== rdgC Recombination-associated protein RdgC in Pseudomonas aeruginosa [Q9HYX7] ==

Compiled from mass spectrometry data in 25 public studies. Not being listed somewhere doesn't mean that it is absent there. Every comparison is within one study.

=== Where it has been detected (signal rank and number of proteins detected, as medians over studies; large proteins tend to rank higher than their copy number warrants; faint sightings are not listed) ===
cultured cells (Pseudomonas aeruginosa with Pseudomonas phage phiKZ) [#280 of 3000 (2 studies, 240 to 320)]
intracellular in epithelial cells (Pseudomonas aeruginosa with Homo sapiens) [#410 of 4200 (1 study)]
cultured cells [#390 of 2700 (19 studies, middle half 320 to 590)]
cultured cells (Pseudomonas aeruginosa with Pseudomonas phage WCHPA-P1) [#750 of 3400 (1 study)]

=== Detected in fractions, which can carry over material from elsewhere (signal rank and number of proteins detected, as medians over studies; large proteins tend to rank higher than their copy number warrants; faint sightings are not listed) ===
cultured cells, soluble fraction [#230 of 2200 (1 study)]
cultured cells, extracellular vesicles [#360 of 1800 (1 study)]
cultured cells, membranes [#580 of 3600 (1 study)]

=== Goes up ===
nutrient-replete growth vs 48 h nitrogen starvation, in Pseudomonas aeruginosa UCBPP-PA14 cells in MOPS minimal medium: 2.2x (n=4)
3 h vs 1 h of growth, in Pseudomonas aeruginosa PA14 liquid cultures: 1.5x (n=4)

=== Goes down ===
6 h vs 1 h of growth, in Pseudomonas aeruginosa PA14 liquid cultures: 1.9x (n=4)
10 h vs 1 h of growth, in Pseudomonas aeruginosa PA14 liquid cultures: 2.6x (n=4)